**Ift46 Intraflagellar transport protein 46 homolog in Mus musculus**

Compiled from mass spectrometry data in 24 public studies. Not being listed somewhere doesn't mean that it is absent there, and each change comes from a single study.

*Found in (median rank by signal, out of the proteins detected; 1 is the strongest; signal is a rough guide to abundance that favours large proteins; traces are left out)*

* round spermatids; no. 2000 of 6100 (2 studies, 1600 to 2400)
* astrocytes; no. 3000 of 6800 (2 studies, 2800 to 3200)
* testis; no. 3100 of 6600 (6 studies, 2500 to 5000)
* neural progenitor cells; no. 3500 of 6300 (1 study)
* hippocampal neurons; no. 4300 of 8000 (1 study)
* hippocampus; no. 4200 of 6900 (2 studies, 4100 to 4400)
* podocytes; no. 4700 of 7400 (1 study)
* embryonic stem cells; no. 4600 of 7200 (1 study)
* spermatocytes; no. 4700 of 7000 (1 study)
* MIN6 cells; no. 5700 of 8300 (1 study)

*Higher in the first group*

* 96 h vs 0 h [mouse embryonic stem cell-derived gastruloids]: quantified only in 96 h (n=3)
* 120 h vs 0 h [mouse embryonic stem cell-derived gastruloids]: quantified only in 120 h (n=3)
* zygotene vs leptotene spermatocytes [sorted male germ cells from mouse testis]: 2x (n=3)
* early pachytene vs zygotene spermatocytes [sorted male germ cells from mouse testis]: 1.6x (n=3)
* early diplotene vs late pachytene spermatocytes [sorted male germ cells from mouse testis]: 3.3x (n=3)

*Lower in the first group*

* postnatal day 5 vs day 2 [oocytes isolated from mouse ovaries]: 6.3x (n=6)
* 24 h 2D culture of primary hepatocytes vs whole liver [primary hepatocytes isolated from liver of adult male C57BL/6NTac mice and 2D-cultured vs liver of adult male C57BL/6NTac mice]: quantified only in Liver (n=8)
* human aromatase overexpression (AROM+) vs wild type [testis of 11-month-old male mice]: 2.3x (n=3)
* Mov10l1 conditional knockout vs littermate control [testes of adult mice]: 1.8x (n=5)

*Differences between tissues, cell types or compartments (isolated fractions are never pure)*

* kidney vs liver, ZT4 [Mus musculus nuclear extract]: quantified only in Kidney ZT4 (n=3)

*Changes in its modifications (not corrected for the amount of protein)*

* S288 phosphorylation (Q9DB07): 4OHT induction of cRAF-ErT2 (2 h) vs non-induced, both with DMSO [Erk1-knockout, Erk2-null mouse embryonic stem cells expressing analogue-sensitive Erk2 Q103A and inducible cRAF-ErT2]: 1.4x higher (n=3)
* S5 and/or S6 phosphorylation (Q9DB07): 32 °C vs 37 °C, both in 350 mOsm/l medium [quiescent primary lung fibroblasts from mice, grown to confluence in culture]: 1.6x higher (n=2)